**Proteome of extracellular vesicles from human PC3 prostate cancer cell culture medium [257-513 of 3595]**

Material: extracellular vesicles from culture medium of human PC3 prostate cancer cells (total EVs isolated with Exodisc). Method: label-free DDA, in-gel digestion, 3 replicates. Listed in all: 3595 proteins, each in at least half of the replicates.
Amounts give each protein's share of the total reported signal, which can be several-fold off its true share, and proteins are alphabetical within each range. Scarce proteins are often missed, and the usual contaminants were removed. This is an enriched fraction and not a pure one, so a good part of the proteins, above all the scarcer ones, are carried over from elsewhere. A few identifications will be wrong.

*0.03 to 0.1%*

| symbol | annotated in |
| --- | --- |
| AARS1 | cytoplasm and nucleus |
| ACACA | cytoplasm and cytosol |
| ACADVL | mitochondrion |
| ACP3 | secreted and cell membrane |
| ACTR1A | cytoplasm and cytoskeleton |
| ACTR2 | cytoplasm and cytoskeleton |
| AHNAK | nucleus |
| AHSA1 | cytoplasm and cytosol |
| ALDH1A3 | cytoplasm |
| ANXA4 | zymogen granule membrane |
| AP2B1 | cell membrane and membrane |
| APEH | cytoplasm |
| APEX1 | nucleus and nucleolus |
| APRT | cytoplasm |
| ARG1 | cytoplasm and cytoplasmic granule |
| ARHGDIA | cytoplasm |
| ARMCX3 | mitochondrion and cytoplasm |
| ARPC2 | cytoplasm and cytoskeleton |
| ARPC4 | cytoplasm and cytoskeleton |
| ATIC | cytoplasm and cytosol |
| ATP2A2 | endoplasmic reticulum and sarcoplasmic reticulum membrane |
| AZGP1 | secreted |
| BROX | nucleus |
| BSG | melanosome and cell membrane |
| CAP1 | cell membrane |
| CAPN2 | cytoplasm and cell membrane |
| CBR1 | cytoplasm |
| CCAR2 | nucleus and cytoplasm |
| CCT5 | cytoplasm and cytoskeleton |
| CCT6A | cytoplasm |
| CCT7 | cytoplasm |
| CDC37 | cytoplasm |
| CDC73 | nucleus |
| CDCP1 | cell membrane and secreted |
| CDK1 | nucleus and cytoplasm |
| CKAP4 | endoplasmic reticulum and cell membrane |
| COL12A1 | secreted and extracellular space |
| COPB1 | cytoplasm and Golgi |
| CORO1C | cell membrane and cell projection |
| CS | mitochondrion |
| CTNNA1 | cytoplasm and cytoskeleton |
| CYC1 | mitochondrion |
| DARS1 | cytoplasm and cytosol |
| DCTN3 | cytoplasm and cytoskeleton |
| DDOST | endoplasmic reticulum |
| DDX17 | nucleus and nucleolus |
| DDX39A | nucleus and cytoplasm |
| DECR1 | mitochondrion |
| DHX9 | nucleus and nucleoplasm |
| DLD | mitochondrion and nucleus |
| DNM2 | cytoplasm and cytoskeleton |
| DPP3 | cytoplasm and cytosol |
| DSG2 | cell membrane and cell junction |
| DYNC1LI1 | cytoplasm and chromosome |
| ECH1 | mitochondrion and peroxisome |
| EHD1 | recycling endosome membrane and early endosome membrane |
| EIF3I | cytoplasm |
| EIF4A2 |  |
| EIF5A | cytoplasm and nucleus |
| ELAVL1 | cytoplasm and nucleus |
| ENO2 | cytoplasm and cell membrane |
| EPHA2 | cell membrane and cell projection |
| EPPK1 | cytoplasm and cytoskeleton |
| ERAP1 | endoplasmic reticulum |
| ERO1A | endoplasmic reticulum and Golgi |
| ERP44 | endoplasmic reticulum |
| FAM120A | cytoplasm and cell membrane |
| FARSB | cytoplasm |
| FBL | nucleus and nucleolus |
| FKBP4 | cytoplasm and cytosol |
| G6PD | cytoplasm and cytosol |
| GALK1 |  |
| GARS1 | cytoplasm and cell projection |
| GART |  |
| GFPT1 |  |
| GGCT |  |
| GLO1 |  |
| GLS | mitochondrion and cytoplasm |
| GNAI2 | cytoplasm and cytoskeleton |
| GNB2 | cytoplasm and perinuclear region |
| GOLGB1 | Golgi |
| GOT2 | mitochondrion and cell membrane |
| GRSF1 | mitochondrion and cytoplasm |
| GSTM3 | cytoplasm |
| GSTO1 | cytoplasm and cytosol |
| HADHA | mitochondrion |
| HADHB | mitochondrion and endoplasmic reticulum |
| HAPLN1 | secreted and extracellular space |
| HARS1 | cytoplasm |
| HIP1R | cytoplasm and perinuclear region |
| HLA-A | cell membrane and endoplasmic reticulum |
| HMGB1 | nucleus and chromosome |
| HNRNPA3 | nucleus |
| HNRNPD | nucleus and cytoplasm |
| HNRNPH1 | nucleus and nucleoplasm |
| HNRNPK | cytoplasm and nucleus |
| HNRNPL | nucleus and nucleoplasm |
| HNRNPR | nucleus and microsome |
| HNRNPU | nucleus and chromosome |
| HSPA4 | cytoplasm |
| HSPE1 | mitochondrion |
| HSPG2 | secreted and extracellular space |
| HSPH1 | cytoplasm |
| HUWE1 | cytoplasm and nucleus |
| HYOU1 | endoplasmic reticulum |
| IDH1 | cytoplasm and cytosol |
| IGF2R | Golgi and endosome membrane |
| IGSF8 | cell membrane |
| ILF3 | nucleus and nucleolus |
| IMPDH2 | cytoplasm and nucleus |
| INF2 | cytoplasm and perinuclear region |
| IPO5 | cytoplasm and nucleus |
| IPO7 | cytoplasm and nucleus |
| ITGAV | cell membrane and cell junction |
| KEAP1 | cytoplasm and nucleus |
| KRT7 | cytoplasm |
| KRT8 | cytoplasm and nucleus |
| LAMB1 | secreted and extracellular space |
| LAMB2 | secreted and extracellular space |
| LARS1 | cytoplasm |
| LETM1 | mitochondrion |
| LMAN1 | endoplasmic reticulum and Golgi |
| LMAN2 | endoplasmic reticulum and Golgi |
| LMNA | nucleus and nucleoplasm |
| LRBA | cell membrane and endoplasmic reticulum |
| LRRC59 | microsome membrane and endoplasmic reticulum |
| MACF1 | cytoplasm and cytoskeleton |
| MAOA | mitochondrion |
| MAP1B | cytoplasm and cytoskeleton |
| MCM7 | nucleus and chromosome |
| ME1 | cytoplasm |
| MYO6 | Golgi and nucleus |
| NADK2 | mitochondrion |
| NAP1L1 | nucleus and melanosome |
| NPM1 | nucleus and nucleolus |
| NUDT21 | nucleus and cytoplasm |
| NUP98 | nucleus and nuclear pore complex |
| OLA1 | cytoplasm and nucleus |
| P4HA1 | endoplasmic reticulum |
| PA2G4 | cytoplasm and nucleus |
| PAICS |  |
| PC | mitochondrion |
| PCNA | nucleus |
| PDIA6 | endoplasmic reticulum and cell membrane |
| PDS5A | nucleus |
| PGD | cytoplasm |
| PGLYRP2 | secreted and membrane |
| PGM1 | cytoplasm |
| PHB1 | mitochondrion and nucleus |
| PHGDH |  |
| PI4K2A | Golgi and membrane raft |
| PITRM1 | mitochondrion |
| PLTP | secreted and nucleus |
| PNP | cytoplasm |
| PON1 | secreted and extracellular space |
| PPA1 | cytoplasm |
| PPAT |  |
| PPP1CA | cytoplasm and nucleus |
| PPP2R1A | cytoplasm and nucleus |
| PRMT1 | nucleus and nucleoplasm |
| PSAT1 |  |
| PSMB4 | cytoplasm and nucleus |
| PSMB7 | cytoplasm and nucleus |
| PSMD11 | nucleus and cytoplasm |
| PSMD13 |  |
| PSMD3 |  |
| PTBP1 | nucleus |
| PTGES3 | cytoplasm |
| PTGFRN | endoplasmic reticulum and Golgi |
| PXDN | secreted and extracellular space |
| PYGL | cytoplasm and cytosol |
| Q6ZSR9 |  |
| QARS1 | cytoplasm and cytosol |
| QTRT1 | cytoplasm and mitochondrion |
| RAB1A | Golgi and endoplasmic reticulum |
| RAB25 | cell membrane and cytoplasmic vesicle |
| RAB2A | endoplasmic reticulum and melanosome |
| RARS1 | cytoplasm and cytosol |
| RBBP7 | nucleus |
| RBM10 | nucleus |
| RHOA | cell membrane and cytoplasm |
| ROCK2 | cytoplasm and cell membrane |
| RPL18 | cytoplasm and cytosol |
| RPL3 | nucleus and nucleolus |
| RPL5 | cytoplasm and nucleus |
| RPL7A | cytoplasm |
| RPL8 | cytoplasm |
| RPN2 | endoplasmic reticulum |
| RPS11 | cytoplasm and nucleus |
| RPS13 | cytoplasm and nucleus |
| RPS15A | cytoplasm and nucleus |
| RPS2 | cytoplasm and nucleus |
| RPS3A | cytoplasm and nucleus |
| RPS6 | cytoplasm and nucleus |
| RPTOR | lysosome and cytoplasm |
| RTN4 | endoplasmic reticulum and cell membrane |
| RUVBL1 | nucleus and nucleoplasm |
| RUVBL2 | nucleus and nucleoplasm |
| SAR1A | endoplasmic reticulum and Golgi |
| SCPEP1 | secreted |
| SDHA | mitochondrion |
| SEC23B | cytoplasmic vesicle and copii-coated vesicle membrane |
| SEC24C | cytoplasmic vesicle and copii-coated vesicle membrane |
| SERPINB6 | cytoplasm |
| SF3B1 | nucleus |
| SFPQ | nucleus and cytoplasm |
| SHMT2 | mitochondrion and cytoplasm |
| SLC25A3 | mitochondrion |
| SLC3A2 | apical cell membrane and cell membrane |
| SMC3 | nucleus and chromosome |
| SND1 | cytoplasm and nucleus |
| SNRNP200 | nucleus |
| STIP1 | cytoplasm and nucleus |
| SUCLG2 | mitochondrion |
| SUMO1 | nucleus and cytoplasm |
| TARS1 | cytoplasm |
| TMED10 | endoplasmic reticulum and Golgi |
| TMED9 | endoplasmic reticulum and Golgi |
| TMEM33 | endoplasmic reticulum and melanosome |
| TNKS1BP1 | nucleus and cytoplasm |
| TNPO1 | cytoplasm and nucleus |
| TOP1 | nucleus and nucleolus |
| TPR | nucleus and nuclear pore complex |
| TRIM28 | nucleus |
| TRIM38 | cytoplasm |
| TRIP13 |  |
| TRPM4 | cell membrane and endoplasmic reticulum |
| TSN | cytoplasm and nucleus |
| TUBA4A | cytoplasm and cytoskeleton |
| TUFM | mitochondrion |
| TXNDC5 | endoplasmic reticulum |
| TXNRD1 | cytoplasm and nucleus |
| UBE2Z | cytoplasm and nucleus |
| UBFD1 |  |
| UGGT1 | endoplasmic reticulum |
| USP14 | cytoplasm and cell membrane |
| USP9X | cytoplasm and cytosol |
| WDHD1 | nucleus and nucleoplasm |
| XPO1 | cytoplasm and nucleus |
| YWHAG | cytoplasm and cytosol |

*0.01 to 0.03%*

| gene name | annotated in |
| --- | --- |
| ARF4 | Golgi and membrane |
| CARS1 | cytoplasm |
| COPB2 | cytoplasm and cytosol |
| EZR | apical cell membrane and cell projection |
| GTF2I | cytoplasm and nucleus |
| ITGB4 | cell membrane and cell junction |
| KIF5B | cytoplasm and cytoskeleton |
| KLC1 | cell projection and growth cone |
| LTA4H | cytoplasm |
| MPP2 | cytoplasm and cytoskeleton |
| OGDH | mitochondrion and nucleus |
| PEPD |  |
| SOD1 | cytoplasm and nucleus |
| ST13 | cytoplasm |
| TGM2 | cytoplasm and cytosol |
| TRRAP | nucleus |
| UBA2 | cytoplasm and nucleus |